Drosophila melanogaster Dmel\CG1275 – LD36721p

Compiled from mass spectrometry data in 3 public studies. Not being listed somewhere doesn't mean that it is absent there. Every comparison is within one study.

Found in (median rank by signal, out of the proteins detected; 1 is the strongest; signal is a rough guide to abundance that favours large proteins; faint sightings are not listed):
  testis; no. 2200 of 5700 (1 study)
  prepupa; no. 4700 of 6900 (1 study)

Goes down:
  salm knockdown vs wild type [indirect flight muscles of adult Drosophila melanogaster]: 3.2x (n=2)